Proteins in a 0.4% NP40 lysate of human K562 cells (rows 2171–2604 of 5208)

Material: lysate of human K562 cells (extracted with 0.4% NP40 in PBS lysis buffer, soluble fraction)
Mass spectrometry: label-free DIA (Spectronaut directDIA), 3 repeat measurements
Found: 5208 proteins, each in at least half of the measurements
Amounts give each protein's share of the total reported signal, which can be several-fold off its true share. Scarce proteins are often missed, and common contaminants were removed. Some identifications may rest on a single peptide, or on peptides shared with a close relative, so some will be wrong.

GAK (Cyclin-G-associated kinase): 64 ppm; KIFC1 (Kinesin-like protein KIFC1): 64 ppm; RNMT (mRNA cap guanine-N(7) methyltransferase): 64 ppm; TIAL1 (Nucleolysin TIAR): 64 ppm; TELO2 (Telomere length regulation protein TEL2 homolog): 64 ppm; PES1 (Pescadillo homolog): 64 ppm; CRLF3 (Cytokine receptor-like factor 3): 64 ppm; HDAC2 (Histone deacetylase 2): 64 ppm; PDLIM7 (PDZ and LIM domain protein 7): 64 ppm; MRPS9 (Small ribosomal subunit protein uS9m): 64 ppm; PAAF1 (Proteasomal ATPase-associated factor 1): 64 ppm; SQSTM1 (Sequestosome-1): 64 ppm; PPP4R3A (Serine/threonine-protein phosphatase 4 regulatory subunit 3A): 64 ppm; NKRF (NF-kappa-B-repressing factor): 64 ppm; OGFOD1 (Prolyl 3-hydroxylase OGFOD1): 64 ppm; MRPS31 (Small ribosomal subunit protein mS31): 64 ppm; DCUN1D5 (DCN1-like protein 5): 64 ppm.
STX18 (Syntaxin-18): 64 ppm; HSD17B11 (Estradiol 17-beta-dehydrogenase 11): 64 ppm; AP2S1 (AP-2 complex subunit sigma): 64 ppm; TEX264 (Testis-expressed protein 264): 63 ppm; ISG15 (Ubiquitin-like protein ISG15): 63 ppm; FLII (Protein flightless-1 homolog): 63 ppm; FXR1 (RNA-binding protein FXR1): 63 ppm; IRGQ (Immunity-related GTPase family Q protein): 63 ppm; HDGFL2 (Hepatoma-derived growth factor-related protein 2): 63 ppm; YIPF4 (Protein YIPF4): 63 ppm; FAM114A2 (Protein FAM114A2): 63 ppm; RALA (Ras-related protein Ral-A): 63 ppm; CAPN7 (Calpain-7): 63 ppm; RNF40 (E3 ubiquitin-protein ligase BRE1B): 63 ppm; CRYZL1 (Quinone oxidoreductase-like protein 1): 63 ppm; GOLPH3 (Golgi phosphoprotein 3): 63 ppm; TAF15 (TATA-binding protein-associated factor 2N): 63 ppm.
PRRC1 (Protein PRRC1): 63 ppm; ZNF622 (Cytoplasmic 60S subunit biogenesis factor ZNF622): 63 ppm; NMD3 (60S ribosomal export protein NMD3): 63 ppm; TGFB1 (Transforming growth factor beta-1 proprotein): 63 ppm; TBCE (Tubulin-specific chaperone E): 63 ppm; LSM1 (U6 snRNA-associated Sm-like protein LSm1): 63 ppm; PHF6 (PHD finger protein 6): 63 ppm; CTU2 (Cytoplasmic tRNA 2-thiolation protein 2): 62 ppm; SMU1 (WD40 repeat-containing protein SMU1): 62 ppm; PDXP (Chronophin): 62 ppm; NIPSNAP3A (Protein NipSnap homolog 3A): 62 ppm; MRPL17 (Large ribosomal subunit protein bL17m): 62 ppm; FKBP15 (FK506-binding protein 15): 62 ppm; CDC34 (Ubiquitin-conjugating enzyme E2 R1): 62 ppm; CERS2 (Ceramide synthase 2): 62 ppm; RABGGTA (Geranylgeranyl transferase type-2 subunit alpha): 62 ppm; XRN2 (5'-3' exoribonuclease 2): 62 ppm.
ANAPC7 (Anaphase-promoting complex subunit 7): 62 ppm; CHCHD4 (Mitochondrial intermembrane space import and assembly protein 40): 62 ppm; CAST (Calpastatin): 62 ppm; DHX16 (Pre-mRNA-splicing factor ATP-dependent RNA helicase DHX16): 62 ppm; RBM26 (RNA-binding protein 26): 62 ppm; DOK3 (Docking protein 3): 62 ppm; ZFYVE19 (Abscission/NoCut checkpoint regulator): 62 ppm, detected in 2 of 3; POLR2H (DNA-directed RNA polymerases I, II, and III subunit RPABC3): 62 ppm; CHID1 (Chitinase domain-containing protein 1): 61 ppm; NUDT1 (Oxidized purine nucleoside triphosphate hydrolase): 61 ppm; FOXRED1 (FAD-dependent oxidoreductase domain-containing protein 1): 61 ppm; GLMN (Glomulin): 61 ppm; LAS1L (Ribosomal biogenesis protein LAS1L): 61 ppm; SERPINB7 (Serpin B7): 61 ppm; ARHGEF2 (Rho guanine nucleotide exchange factor 2): 61 ppm; TRIP13 (Pachytene checkpoint protein 2 homolog): 61 ppm; YTHDF1 (YTH domain-containing family protein 1): 61 ppm.
MTA1 (Metastasis-associated protein MTA1): 61 ppm; PKP3 (Plakophilin-3): 61 ppm; FAF2 (FAS-associated factor 2): 61 ppm; ARRB1 (Beta-arrestin-1): 61 ppm; SRC (Proto-oncogene tyrosine-protein kinase Src): 61 ppm; NUDT9 (ADP-ribose pyrophosphatase, mitochondrial): 61 ppm; DCAKD (Dephospho-CoA kinase domain-containing protein): 61 ppm; FNTA (Protein farnesyltransferase/geranylgeranyltransferase type-1 subunit alpha): 61 ppm; CYFIP1 (Cytoplasmic FMR1-interacting protein 1): 61 ppm; ENY2 (Transcription and mRNA export factor ENY2): 61 ppm; ARID1A (AT-rich interactive domain-containing protein 1A): 61 ppm; SHMT1 (Serine hydroxymethyltransferase, cytosolic): 61 ppm; RDH11 (Retinol dehydrogenase 11): 60 ppm; CLASP1 (CLIP-associating protein 1): 60 ppm; SON (Protein SON): 60 ppm; NDUFB5 (NADH dehydrogenase [ubiquinone] 1 beta subcomplex subunit 5, mitochondrial): 60 ppm; MRPL23 (Large ribosomal subunit protein uL23m): 60 ppm.
LPCAT1 (Lysophosphatidylcholine acyltransferase 1): 60 ppm; PPP4R1 (Serine/threonine-protein phosphatase 4 regulatory subunit 1): 60 ppm; KLHDC4 (Kelch domain-containing protein 4): 60 ppm; EMC4 (ER membrane protein complex subunit 4): 60 ppm; DNAJC19 (Mitochondrial import inner membrane translocase subunit TIM14): 60 ppm; MFGE8 (Lactadherin): 60 ppm; BLOC1S2 (Biogenesis of lysosome-related organelles complex 1 subunit 2): 60 ppm, detected in 2 of 3; OSBPL8 (Oxysterol-binding protein-related protein 8): 60 ppm; ARMC6 (Armadillo repeat-containing protein 6): 60 ppm; TOMM6 (Mitochondrial import receptor subunit TOM6 homolog): 60 ppm; SMAP (Small acidic protein): 60 ppm; NIT1 (Deaminated glutathione amidase): 60 ppm; SLC27A4 (Long-chain fatty acid transport protein 4): 60 ppm; TMBIM1 (Protein lifeguard 3): 60 ppm; FBL (rRNA 2'-O-methyltransferase fibrillarin): 60 ppm; NUP85 (Nuclear pore complex protein Nup85): 60 ppm; ENAH (Protein enabled homolog): 60 ppm.
POLDIP2 (Polymerase delta-interacting protein 2): 59 ppm; NUDCD3 (NudC domain-containing protein 3): 59 ppm; RWDD4 (RWD domain-containing protein 4): 59 ppm; GYG1 (Glycogenin-1): 59 ppm; SH3BGRL3 (SH3 domain-binding glutamic acid-rich-like protein 3): 59 ppm; MRPL50 (Large ribosomal subunit protein mL50): 59 ppm; PFKFB4 (6-phosphofructo-2-kinase/fructose-2,6-bisphosphatase 4): 59 ppm; PIGK (GPI-anchor transamidase): 59 ppm; DHCR24 (Delta(24)-sterol reductase): 59 ppm; RNASEH2A (Ribonuclease H2 subunit A): 59 ppm; FANCI (Fanconi anemia group I protein): 59 ppm; UBQLN4 (Ubiquilin-4): 59 ppm; FRG1 (Protein FRG1): 59 ppm; POLR2L (DNA-directed RNA polymerases I, II, and III subunit RPABC5): 59 ppm; GTF2A1 (Transcription initiation factor IIA subunit 1): 59 ppm; UBXN4 (UBX domain-containing protein 4): 59 ppm; SSRP1 (FACT complex subunit SSRP1): 59 ppm.
TMEM263 (Transmembrane protein 263): 59 ppm; RPP30 (Ribonuclease P protein subunit p30): 59 ppm; JMJD6 (Bifunctional arginine demethylase and lysyl-hydroxylase JMJD6): 59 ppm; NT5DC1 (5'-nucleotidase domain-containing protein 1): 59 ppm; EXOC7 (Exocyst complex component 7): 59 ppm; TARS2 (Threonine--tRNA ligase, mitochondrial): 59 ppm; SEC62 (Translocation protein SEC62): 59 ppm; SMC3 (Structural maintenance of chromosomes protein 3): 58 ppm; ASL (Argininosuccinate lyase): 58 ppm; NELFE (Negative elongation factor E): 58 ppm; EIF2AK2 (Interferon-induced, double-stranded RNA-activated protein kinase): 58 ppm; RIF1 (Telomere-associated protein RIF1): 58 ppm; HAX1 (HCLS1-associated protein X-1): 58 ppm; RUFY3 (Protein RUFY3): 58 ppm; TPP1 (Tripeptidyl-peptidase 1): 58 ppm; RAB13 (Ras-related protein Rab-13): 58 ppm; PFN3 (Profilin-3): 58 ppm.
MRPS21 (Small ribosomal subunit protein bS21m): 58 ppm; CIAO2B (Cytosolic iron-sulfur assembly component 2B): 58 ppm; UFM1 (Ubiquitin-fold modifier 1): 58 ppm; NDRG3 (Protein NDRG3): 58 ppm; NOP58 (Nucleolar protein 58): 58 ppm; POLR2B (DNA-directed RNA polymerase II subunit RPB2): 58 ppm; MTR (Methionine synthase): 58 ppm; NEU1 (Sialidase-1): 58 ppm; RHOT1 (Mitochondrial Rho GTPase 1): 58 ppm; SDCBP (Syntenin-1): 58 ppm; PRKAR2B (cAMP-dependent protein kinase type II-beta regulatory subunit): 58 ppm; MCCC1 (Methylcrotonoyl-CoA carboxylase subunit alpha, mitochondrial): 58 ppm; NIT2 (Omega-amidase NIT2): 58 ppm; CTR9 (RNA polymerase-associated protein CTR9 homolog): 58 ppm; NOP16 (Nucleolar protein 16): 57 ppm; RAP2B (Ras-related protein Rap-2b): 57 ppm; CDKAL1 (Threonylcarbamoyladenosine tRNA methylthiotransferase): 57 ppm.
LYRM7 (Complex III assembly factor LYRM7): 57 ppm; NOC2L (Nucleolar complex protein 2 homolog): 57 ppm; TMEM106B (Transmembrane protein 106B): 57 ppm; THRAP3 (Thyroid hormone receptor-associated protein 3): 57 ppm; PSMG3 (Proteasome assembly chaperone 3): 57 ppm; RTF1 (RNA polymerase-associated protein RTF1 homolog): 57 ppm; UBE2G2 (Ubiquitin-conjugating enzyme E2 G2): 57 ppm; ARPP19 (cAMP-regulated phosphoprotein 19): 57 ppm; PYM1 (Partner of Y14 and mago): 57 ppm; TSEN15 (tRNA-splicing endonuclease subunit Sen15): 57 ppm; GTF2F2 (General transcription factor IIF subunit 2): 57 ppm; DDRGK1 (DDRGK domain-containing protein 1): 57 ppm; XRCC1 (DNA repair protein XRCC1): 57 ppm; FKBP9 (Peptidyl-prolyl cis-trans isomerase FKBP9): 57 ppm; AAMDC (Mth938 domain-containing protein): 57 ppm; QTRT1 (Queuine tRNA-ribosyltransferase catalytic subunit 1): 57 ppm; TRAPPC4 (Trafficking protein particle complex subunit 4): 57 ppm.
OARD1 (ADP-ribose glycohydrolase OARD1): 57 ppm; MYO6 (Unconventional myosin-VI): 56 ppm; LTN1 (E3 ubiquitin-protein ligase listerin): 56 ppm; COPS6 (COP9 signalosome complex subunit 6): 56 ppm; SEPTIN8 (Septin-8): 56 ppm; SDHC (Succinate dehydrogenase cytochrome b560 subunit, mitochondrial): 56 ppm; GNE (Bifunctional UDP-N-acetylglucosamine 2-epimerase/N-acetylmannosamine kinase): 56 ppm; CHCHD1 (Small ribosomal subunit protein mS37): 56 ppm; WDFY1 (WD repeat and FYVE domain-containing protein 1): 56 ppm; THOC3 (THO complex subunit 3): 56 ppm; UBE2G1 (Ubiquitin-conjugating enzyme E2 G1): 56 ppm; TMEM164 (Transmembrane protein 164): 56 ppm, detected in 2 of 3; ARHGAP4 (Rho GTPase-activating protein 4): 56 ppm; CD59 (CD59 glycoprotein): 56 ppm; SNX9 (Sorting nexin-9): 56 ppm; NECAP2 (Adaptin ear-binding coat-associated protein 2): 56 ppm; RBM28 (RNA-binding protein 28): 56 ppm.
CMPK2 (UMP-CMP kinase 2, mitochondrial): 56 ppm; PTP4A2 (Protein tyrosine phosphatase type IVA 2): 56 ppm; PRPS2 (Ribose-phosphate pyrophosphokinase 2): 56 ppm; CKS1B (Cyclin-dependent kinases regulatory subunit 1): 56 ppm; ATPAF1 (ATP synthase mitochondrial F1 complex assembly factor 1): 56 ppm; VPS16 (Vacuolar protein sorting-associated protein 16 homolog): 56 ppm; PPP4R2 (Serine/threonine-protein phosphatase 4 regulatory subunit 2): 56 ppm; TXLNA (Alpha-taxilin): 56 ppm; PIGU (GPI-anchor transamidase component PIGU): 56 ppm; NUDT19 (Acyl-coenzyme A diphosphatase NUDT19): 55 ppm; SLC43A3 (Equilibrative nucleobase transporter 1): 55 ppm, detected in 2 of 3; ERGIC1 (Endoplasmic reticulum-Golgi intermediate compartment protein 1): 55 ppm; MAPK8 (Mitogen-activated protein kinase 8): 55 ppm; UBE3A (Ubiquitin-protein ligase E3A): 55 ppm; RBP5 (Retinol-binding protein 5): 55 ppm; CUL2 (Cullin-2): 55 ppm; CWC15 (Spliceosome-associated protein CWC15 homolog): 55 ppm.
TRMT2B (tRNA (uracil-5-)-methyltransferase homolog B): 55 ppm, detected in 2 of 3; TACO1 (Translational activator of cytochrome c oxidase 1): 55 ppm; RAB8A (Ras-related protein Rab-8A): 55 ppm; GNPDA2 (Glucosamine-6-phosphate deaminase 2): 55 ppm; VPS25 (Vacuolar protein-sorting-associated protein 25): 55 ppm; AHSP (Alpha-hemoglobin-stabilizing protein): 55 ppm; GID8 (Glucose-induced degradation protein 8 homolog): 55 ppm; RIC8A (Chaperone Ric-8A): 55 ppm; MT-ATP6 (ATP synthase F(0) complex subunit a): 55 ppm; C11orf68 (UPF0696 protein C11orf68): 55 ppm; MEPCE (7SK snRNA methylphosphate capping enzyme): 55 ppm; CYRIA (CYFIP-related Rac1 interactor A): 55 ppm; DCAF7 (DDB1- and CUL4-associated factor 7): 55 ppm; BDH2 (Dehydrogenase/reductase SDR family member 6): 55 ppm; NDUFAF4 (NADH dehydrogenase [ubiquinone] 1 alpha subcomplex assembly factor 4): 55 ppm; TOM1 (Target of Myb1 membrane trafficking protein): 54 ppm; UBE4A (Ubiquitin conjugation factor E4 A): 54 ppm.
NDUFB3 (NADH dehydrogenase [ubiquinone] 1 beta subcomplex subunit 3): 54 ppm; SHC1 (SHC-transforming protein 1): 54 ppm; HSDL1 (Inactive hydroxysteroid dehydrogenase-like protein 1): 54 ppm; ELOVL5 (Very long chain fatty acid elongase 5): 54 ppm; ADAR (Double-stranded RNA-specific adenosine deaminase): 54 ppm; FLYWCH2 (FLYWCH family member 2): 54 ppm; MORC3 (MORC family CW-type zinc finger protein 3): 54 ppm; UFL1 (E3 UFM1-protein ligase 1): 54 ppm; TACC3 (Transforming acidic coiled-coil-containing protein 3): 54 ppm; COX7A2L (Cytochrome c oxidase subunit 7A2-like, mitochondrial): 54 ppm; UBE2Q1/UBE2Q2 (Ubiquitin-conjugating enzyme E2 Q1): 54 ppm; SMARCB1 (SWI/SNF-related matrix-associated actin-dependent regulator of chromatin subfamily B member 1): 54 ppm; CALCOCO2 (Calcium-binding and coiled-coil domain-containing protein 2): 54 ppm; PRKAR1A (cAMP-dependent protein kinase type I-alpha regulatory subunit): 54 ppm; MRPL13 (Large ribosomal subunit protein uL13m): 54 ppm; TFAM (Transcription factor A, mitochondrial): 54 ppm; DDX24 (ATP-dependent RNA helicase DDX24): 54 ppm.
MRPL27 (Large ribosomal subunit protein bL27m): 54 ppm; CLPTM1L (Lipid scramblase CLPTM1L): 54 ppm; EPN1 (Epsin-1): 54 ppm; OTULIN (Ubiquitin thioesterase otulin): 54 ppm; NHLRC2 (NHL repeat-containing protein 2): 54 ppm; TSNAX (Translin-associated protein X): 53 ppm; DEF6 (Differentially expressed in FDCP 6 homolog): 53 ppm; CCZ1B/CCZ1 (Vacuolar fusion protein CCZ1 homolog B): 53 ppm; SMIM1 (Small integral membrane protein 1): 53 ppm; ERMP1 (Endoplasmic reticulum metallopeptidase 1): 53 ppm; DOCK11 (Dedicator of cytokinesis protein 11): 53 ppm; IWS1 (Protein IWS1 homolog): 53 ppm; ASPSCR1 (Tether containing UBX domain for GLUT4): 53 ppm; LCLAT1 (Lysocardiolipin acyltransferase 1): 53 ppm; CLPTM1 (Putative lipid scramblase CLPTM1): 53 ppm; CIP2A (Protein CIP2A): 53 ppm; VAC14 (Protein VAC14 homolog): 53 ppm.
CDIPT (CDP-diacylglycerol--inositol 3-phosphatidyltransferase): 53 ppm; NDUFA6 (NADH dehydrogenase [ubiquinone] 1 alpha subcomplex subunit 6): 53 ppm; RAB3IL1 (Guanine nucleotide exchange factor for Rab-3A): 53 ppm; BTK (Tyrosine-protein kinase BTK): 53 ppm; FXR2 (RNA-binding protein FXR2): 53 ppm; IRF2BP2 (Interferon regulatory factor 2-binding protein 2): 53 ppm; SRSF10 (Serine/arginine-rich splicing factor 10): 53 ppm; BCKDHA (2-oxoisovalerate dehydrogenase subunit alpha, mitochondrial): 53 ppm; MRPL1 (Large ribosomal subunit protein uL1m): 53 ppm; NUP98 (Nuclear pore complex protein Nup98-Nup96): 53 ppm; BCL7C (B-cell CLL/lymphoma 7 protein family member C): 53 ppm, detected in 2 of 3; DIP2B (Disco-interacting protein 2 homolog B): 53 ppm; UBE2L6 (Ubiquitin/ISG15-conjugating enzyme E2 L6): 53 ppm; TIMM29 (Mitochondrial import inner membrane translocase subunit Tim29): 52 ppm; SDSL (Serine dehydratase-like): 52 ppm; METTL14 (N(6)-adenosine-methyltransferase non-catalytic subunit METTL14): 52 ppm; CDK9 (Cyclin-dependent kinase 9): 52 ppm.
PDCL3 (Phosducin-like protein 3): 52 ppm; CMTR1 (Cap-specific mRNA (nucleoside-2'-O-)-methyltransferase 1): 52 ppm; CKMT1A (Creatine kinase U-type, mitochondrial): 52 ppm; MEMO1 (Protein MEMO1): 52 ppm; ASF1A (Histone chaperone ASF1A): 52 ppm; NLE1 (Notchless protein homolog 1): 52 ppm; TATDN1 (Deoxyribonuclease TATDN1): 52 ppm; NOLC1 (Nucleolar and coiled-body phosphoprotein 1): 52 ppm; CTNND1 (Catenin delta-1): 52 ppm; TRAPPC1 (Trafficking protein particle complex subunit 1): 52 ppm; PRIM2 (DNA primase large subunit): 52 ppm; FUCA1 (Tissue alpha-L-fucosidase): 52 ppm; PEX14 (Peroxisomal membrane protein PEX14): 51 ppm; METTL3 (N(6)-adenosine-methyltransferase catalytic subunit METTL3): 51 ppm; VKORC1 (Vitamin K epoxide reductase complex subunit 1): 51 ppm; RETREG3 (Reticulophagy regulator 3): 51 ppm; MT-ND1 (NADH-ubiquinone oxidoreductase chain 1): 51 ppm.
SNRNP40 (U5 small nuclear ribonucleoprotein 40 kDa protein): 51 ppm; POLR1G (DNA-directed RNA polymerase I subunit RPA34): 51 ppm; ANKMY2 (Ankyrin repeat and MYND domain-containing protein 2): 51 ppm; NOSIP (Nitric oxide synthase-interacting protein): 51 ppm; STRN (Striatin): 51 ppm; MRPL43 (Large ribosomal subunit protein mL43): 51 ppm; RPRD1B (Regulation of nuclear pre-mRNA domain-containing protein 1B): 51 ppm; DCTN5 (Dynactin subunit 5): 51 ppm; DAP (Death-associated protein 1): 51 ppm; RNASEH2C (Ribonuclease H2 subunit C): 51 ppm; GNPNAT1 (Glucosamine 6-phosphate N-acetyltransferase): 51 ppm; USP47 (Ubiquitin carboxyl-terminal hydrolase 47): 51 ppm; UBE2T (Ubiquitin-conjugating enzyme E2 T): 51 ppm; PAF1 (RNA polymerase II-associated factor 1 homolog): 51 ppm; EXOSC5 (Exosome complex component RRP46): 51 ppm; SPTLC2 (Serine palmitoyltransferase 2): 51 ppm; NDUFA11 (NADH dehydrogenase [ubiquinone] 1 alpha subcomplex subunit 11): 51 ppm.
SUPT16H (FACT complex subunit SPT16): 51 ppm; KPNA4 (Importin subunit alpha-3): 51 ppm; CNOT9 (CCR4-NOT transcription complex subunit 9): 51 ppm; PTGR3 (Prostaglandin reductase 3): 50 ppm; SMAD2 (Mothers against decapentaplegic homolog 2): 50 ppm; MYH14 (Myosin-14): 50 ppm, detected in 2 of 3; SAMM50 (Sorting and assembly machinery component 50 homolog): 50 ppm; TMEM33 (Transmembrane protein 33): 50 ppm; CSNK1A1 (Casein kinase I isoform alpha): 50 ppm; SNW1 (SNW domain-containing protein 1): 50 ppm; TMEM126A (Transmembrane protein 126A): 50 ppm; SOCS2 (Suppressor of cytokine signaling 2): 50 ppm; WDR26 (WD repeat-containing protein 26): 50 ppm; RBM10 (RNA-binding protein 10): 50 ppm; PMVK (Phosphomevalonate kinase): 50 ppm; SESN2 (Sestrin-2): 50 ppm; ARMT1 (Damage-control phosphatase ARMT1): 50 ppm.
SLC27A2 (Long-chain fatty acid transport protein 2): 50 ppm; SAP30BP (SAP30-binding protein): 50 ppm; ELMOD2 (ELMO domain-containing protein 2): 50 ppm; PML (Protein PML): 50 ppm; PLCB3 (1-phosphatidylinositol 4,5-bisphosphate phosphodiesterase beta-3): 50 ppm; TRMT1 (tRNA (guanine(26)-N(2))-dimethyltransferase): 50 ppm; RBM27 (RNA-binding protein 27): 50 ppm; SNX27 (Sorting nexin-27): 50 ppm; POLR1E (DNA-directed RNA polymerase I subunit RPA49): 50 ppm; KGD4 (Alpha-ketoglutarate dehydrogenase component 4): 50 ppm; MTOR (Serine/threonine-protein kinase mTOR): 50 ppm; CDC123 (Translation initiation factor eIF2 assembly protein): 49 ppm; PPP1R10 (Serine/threonine-protein phosphatase 1 regulatory subunit 10): 49 ppm; NPC1 (NPC intracellular cholesterol transporter 1): 49 ppm; ATPAF2 (ATP synthase mitochondrial F1 complex assembly factor 2): 49 ppm; CPSF2 (Cleavage and polyadenylation specificity factor subunit 2): 49 ppm; MRPL46 (Large ribosomal subunit protein mL46): 49 ppm.
XPO4 (Exportin-4): 49 ppm; SNF8 (Vacuolar-sorting protein SNF8): 49 ppm; TMED8 (Protein TMED8): 49 ppm; RPAP1 (RNA polymerase II-associated protein 1): 49 ppm; NEMF (Ribosome quality control complex subunit NEMF): 49 ppm; PARN (Poly(A)-specific ribonuclease PARN): 49 ppm; GTSF1 (Gametocyte-specific factor 1): 49 ppm; HDAC6 (Protein deacetylase HDAC6): 49 ppm; ETFDH (Electron transfer flavoprotein-ubiquinone oxidoreductase, mitochondrial): 49 ppm; EPHX2 (Bifunctional epoxide hydrolase 2): 49 ppm; SCRIB (Protein scribble homolog): 49 ppm; MRPS16 (Small ribosomal subunit protein bS16m): 49 ppm, detected in 2 of 3; STXBP3 (Syntaxin-binding protein 3): 49 ppm; NOA1 (Nitric oxide-associated protein 1): 49 ppm; DUSP12 (Dual specificity protein phosphatase 12): 49 ppm; APPL1 (DCC-interacting protein 13-alpha): 49 ppm; GYPC (Glycophorin-C): 49 ppm.
SAAL1 (Protein SAAL1): 49 ppm; COPS7A (COP9 signalosome complex subunit 7a): 49 ppm; RAD21 (Double-strand-break repair protein rad21 homolog): 49 ppm; VPS51 (Vacuolar protein sorting-associated protein 51 homolog): 49 ppm; CNOT3 (CCR4-NOT transcription complex subunit 3): 49 ppm; MRPL48 (Large ribosomal subunit protein mL48): 49 ppm; WDR82 (WD repeat-containing protein 82): 48 ppm; CHCHD5 (Coiled-coil-helix-coiled-coil-helix domain-containing protein 5): 48 ppm; LDAH (Lipid droplet-associated hydrolase): 48 ppm; SMCHD1 (Structural maintenance of chromosomes flexible hinge domain-containing protein 1): 48 ppm; PTPN2 (Tyrosine-protein phosphatase non-receptor type 2): 48 ppm; PRP4K (Serine/threonine-protein kinase PRP4 homolog): 48 ppm; ALDH4A1 (Delta-1-pyrroline-5-carboxylate dehydrogenase, mitochondrial): 48 ppm; CWC27 (Spliceosome-associated protein CWC27 homolog): 48 ppm; DPYSL2 (Dihydropyrimidinase-related protein 2): 48 ppm; EXOC3 (Exocyst complex component 3): 48 ppm; WASHC4 (WASH complex subunit 4): 48 ppm.
SLC25A22 (Mitochondrial glutamate carrier 1): 48 ppm; CDC26 (Anaphase-promoting complex subunit CDC26): 48 ppm; NMI (N-myc-interactor): 48 ppm; UNC13D (Protein unc-13 homolog D): 48 ppm; EXOC4 (Exocyst complex component 4): 48 ppm; TTI1 (TELO2-interacting protein 1 homolog): 48 ppm; DIMT1 (Dimethyladenosine transferase): 48 ppm; BROX (BRO1 domain-containing protein BROX): 47 ppm; SNX15 (Sorting nexin-15): 47 ppm; RBM42 (RNA-binding protein 42): 47 ppm; UQCR10 (Cytochrome b-c1 complex subunit 9): 47 ppm; NFU1 (NFU1 iron-sulfur cluster scaffold homolog, mitochondrial): 47 ppm; EIPR1 (EARP and GARP complex-interacting protein 1): 47 ppm; AGO2 (Protein argonaute-2): 47 ppm; ORMDL2/ORMDL3/ORMDL1 (ORM1-like protein 2): 47 ppm; SETD3 (Actin-histidine N-methyltransferase): 47 ppm; PEX19 (Peroxisomal biogenesis factor 19): 47 ppm.
LEMD2 (LEM domain-containing protein 2): 47 ppm; TJP1 (Tight junction protein 1): 47 ppm; YME1L1 (ATP-dependent zinc metalloprotease YME1L1): 47 ppm; SEC16A (Protein transport protein Sec16A): 47 ppm; GALC (Galactocerebrosidase): 47 ppm; COA3 (Cytochrome c oxidase assembly factor 3 homolog, mitochondrial): 47 ppm; CNOT10 (CCR4-NOT transcription complex subunit 10): 47 ppm; VPS36 (Vacuolar protein-sorting-associated protein 36): 47 ppm; ATP6V1F (V-type proton ATPase subunit F): 47 ppm; PDXDC1 (Pyridoxal-dependent decarboxylase domain-containing protein 1): 47 ppm; NME3 (Nucleoside diphosphate kinase 3): 47 ppm; FASTKD2 (FAST kinase domain-containing protein 2, mitochondrial): 47 ppm; ILKAP (Integrin-linked kinase-associated serine/threonine phosphatase 2C): 47 ppm; ALG10/ALG10B (Dol-P-Glc:Glc(2)Man(9)GlcNAc(2)-PP-Dol alpha-1,2-glucosyltransferase): 47 ppm; PPP6R1 (Serine/threonine-protein phosphatase 6 regulatory subunit 1): 47 ppm; HBS1L (HBS1-like protein): 47 ppm; ATP6V1H (V-type proton ATPase subunit H): 46 ppm.
GGA2 (ADP-ribosylation factor-binding protein GGA2): 46 ppm; HEXIM1 (Protein HEXIM1): 46 ppm; RAB11FIP1 (Rab11 family-interacting protein 1): 46 ppm; COLGALT2 (Procollagen galactosyltransferase 2): 46 ppm; LANCL2 (LanC-like protein 2): 46 ppm; GOSR2 (Golgi SNAP receptor complex member 2): 46 ppm; RPP25L (Ribonuclease P protein subunit p25-like protein): 46 ppm; CHMP6 (Charged multivesicular body protein 6): 46 ppm; COX17 (Cytochrome c oxidase copper chaperone): 46 ppm; ILK (Scaffold protein ILK): 46 ppm; CCDC22 (Coiled-coil domain-containing protein 22): 46 ppm; BAG3 (BAG family molecular chaperone regulator 3): 46 ppm; PPM1A (Protein phosphatase 1A): 46 ppm; MAVS (Mitochondrial antiviral-signaling protein): 46 ppm; PI4KA (Phosphatidylinositol 4-kinase alpha): 46 ppm; MECR (Enoyl-[acyl-carrier-protein] reductase, mitochondrial): 46 ppm; ROCK1 (Rho-associated protein kinase 1): 46 ppm.
ARL6IP4 (ADP-ribosylation factor-like protein 6-interacting protein 4): 46 ppm; RAB27A (Ras-related protein Rab-27A): 46 ppm; NUP188 (Nucleoporin NUP188): 46 ppm; MRPS14 (Small ribosomal subunit protein uS14m): 46 ppm; FAM98A (Protein FAM98A): 46 ppm; ATP6V1D (V-type proton ATPase subunit D): 46 ppm; TRMT5 (tRNA (guanine(37)-N(1))-methyltransferase): 46 ppm; MKI67 (Proliferation marker protein Ki-67): 46 ppm; ATRAID (All-trans retinoic acid-induced differentiation factor): 46 ppm, detected in 2 of 3.